## Adenosine 5'-monophosphoramidase HINT3 (Hint3), Rattus norvegicus

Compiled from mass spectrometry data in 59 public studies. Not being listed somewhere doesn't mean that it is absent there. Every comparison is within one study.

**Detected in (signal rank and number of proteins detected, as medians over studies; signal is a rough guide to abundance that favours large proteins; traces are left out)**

spinal cord [rank 900 of 5500 (4 studies, 760 to 2900)]
trigeminal ganglion [rank 1000 of 4800 (1 study)]
cerebral cortex [rank 1000 of 3900 (1 study)]
cerebellar white matter [rank 1200 of 4900 (1 study)]
kidney tubules [rank 1400 of 5900 (1 study)]
NR8383 macrophages [rank 750 of 1300 (1 study)]
medial amygdala [rank 1500 of 4500 (1 study)]
neurointermediate lobe of pituitary [rank 2100 of 7400 (2 studies, 1900 to 2200)]
urine [rank 1000 of 1900 (1 study)]
glomerulus [rank 2000 of 6200 (1 study)]
brain [rank 1500 of 3100 (8 studies, middle half 1300 to 1800)]
hippocampus [rank 1800 of 4400 (9 studies, middle half 1600 to 2700)]
cerebellum molecular layer [rank 2000 of 5100 (1 study)]
right ventricle [rank 2100 of 5300 (1 study)]
lateral septum [rank 1800 of 3800 (1 study)]
left ventricle [rank 2200 of 5400 (1 study)]
kidney [rank 2100 of 5100 (5 studies, 1600 to 2300)]
medial prefrontal cortex [rank 2000 of 4500 (1 study)]
liver [rank 1800 of 3500 (9 studies, middle half 1500 to 2000)]
spermatocytes [rank 2000 of 4300 (1 study)]
neocortex [rank 1800 of 3300 (1 study)]
right atrium [rank 2400 of 5700 (1 study)]
left atrium [rank 2400 of 5600 (1 study)]
testis [rank 2100 of 4200 (2 studies, 2000 to 2300)]
NR8383 cells [rank 2500 of 6000 (1 study)]
heart left ventricle [rank 2100 of 3900 (1 study)]
spermatids [rank 2200 of 4200 (1 study)]
nucleus accumbens [rank 2600 of 5900 (2 studies, 2200 to 3000)]
lung [rank 3100 of 7600 (2 studies, 2800 to 3400)]
skeletal muscle [rank 2100 of 3400 (1 study)]
frontal cortex [rank 3000 of 5800 (2 studies, 2200 to 3700)]
heart [rank 2700 of 4500 (6 studies, 1300 to 3100)]
bone marrow mesenchymal stromal cells [rank 3400 of 7300 (1 study)]
Sertoli cells [rank 2800 of 4400 (1 study)]
submandibular gland [rank 2900 of 4700 (1 study)]
cultured neuronal cells [rank 3600 of 6300 (1 study)]
primitive heart tube [rank 3900 of 7100 (1 study)]
heart primordium [rank 4200 of 7200 (1 study)]
INS-1E cells [rank 6300 of 10000 (1 study)]

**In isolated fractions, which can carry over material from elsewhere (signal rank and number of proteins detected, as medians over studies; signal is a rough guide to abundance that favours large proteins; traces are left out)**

liver, microsomes [rank 1300 of 5400 (1 study)]

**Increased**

hearts of young Sprague-Dawley rats, males and females pooled; doxorubicin vs saline: 1.6-fold (n=6)
membrane-enriched fraction of rat L6 myoblast cell line differentiated into myotubes; 7-day myotubes vs undifferentiated myoblasts: 1.8-fold (n=3)

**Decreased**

angiotumoroids of primary rat breast tumor cells co-cultured with adipose-derived microvascular fragments in low-attachment culture vs spheroids of primary rat breast tumor cells grown in low-attachment culture; angiotumoroid (tumor cells plus microvascular fragments) vs tumor cell spheroid: 1.8-fold (n=4)

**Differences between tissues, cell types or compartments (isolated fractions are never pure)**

Rattus norvegicus; tubules vs glomeruli, after ex vivo perifusion: 2.1-fold higher (n=3)
Rattus norvegicus; lung vs kidney: 1.7-fold lower (n=4)